**Proteins from human THP-1 cell lysate captured by a 2'-5'-oligoadenylate bait compared with an ATP bait**

2'-5'-oligoadenylate (2'5'OA) is a second messenger made by OAS enzymes after they sense viral double-stranded RNA. Its best-known target is the latent ribonuclease RNase L, which it activates to degrade viral and cellular RNA. Here, biotinylated 2'5'OA or ATP as a control was immobilised on streptavidin beads and incubated with lysate of the human monocytic cell line THP-1. Bound proteins were identified by label-free mass spectrometry, so the comparison shows preference for the oligoadenylate over ATP, not amounts in the cell.

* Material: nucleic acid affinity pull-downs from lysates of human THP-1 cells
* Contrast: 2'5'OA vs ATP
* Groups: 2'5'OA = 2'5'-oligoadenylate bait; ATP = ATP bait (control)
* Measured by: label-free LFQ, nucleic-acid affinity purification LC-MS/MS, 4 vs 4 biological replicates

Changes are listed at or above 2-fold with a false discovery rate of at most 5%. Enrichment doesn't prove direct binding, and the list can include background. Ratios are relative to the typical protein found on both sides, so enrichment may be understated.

Of 190 proteins compared, 10 were enriched.

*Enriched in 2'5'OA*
RNASEL (2-5A-dependent ribonuclease): 73000-fold, 4/4 agree; ABCF1 (ATP-binding cassette sub-family F member 1): 1400-fold, 4/4 agree; MYH9 (Myosin-9): 4.7-fold, 4/4 agree; RPS6 (Small ribosomal subunit protein eS6): 3.7-fold, 4/4 agree; RPSA (Small ribosomal subunit protein uS2): 2.2-fold, 3/3 agree.

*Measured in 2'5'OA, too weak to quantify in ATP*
TK1 (Thymidine kinase, cytosolic): 4/4 replicates; TAP1 (Antigen peptide transporter 1): 4/4 replicates; TXNL1 (Thioredoxin-like protein 1): 4/4 replicates; RIGI (Antiviral innate immune response receptor RIG-I): 4/4 replicates; ABCF3 (ATP-binding cassette sub-family F member 3): 4/4 replicates.

RNase L, the canonical 2'5'OA effector, is by far the most strongly enriched protein. ATP-binding cassette family F member ABCF1 ranks next, and its relative ABCF3 was detected only with the 2'5'OA bait. Ribosomal proteins and non-muscle myosin-9 often stick to affinity beads, so their modest enrichment may reflect background binding rather than specific recognition of the bait.